Drosophila melanogaster protein-serine/threonine phosphatase (Cg17746) [Q9VZS1]

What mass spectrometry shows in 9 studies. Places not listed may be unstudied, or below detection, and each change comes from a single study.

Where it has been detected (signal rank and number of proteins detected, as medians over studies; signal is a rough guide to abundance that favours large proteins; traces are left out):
• embryo — #890 of 1600 (1 study)
• midgut — #1600 of 2400 (1 study)
• S2R+ cells — #2300 of 4200 (1 study)
• head — #3000 of 5800 (2 studies, 2900 to 3100)
• testis — #3700 of 5700 (1 study)
• prepupa — #4400 of 6900 (1 study)

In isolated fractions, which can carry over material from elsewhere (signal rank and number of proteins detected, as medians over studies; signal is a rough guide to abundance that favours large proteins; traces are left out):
• L2-4 cells, cytoplasm — #990 of 3300 (1 study)

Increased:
• salm knockdown vs wild type, in indirect flight muscles of adult Drosophila melanogaster: 2.4× (n=2)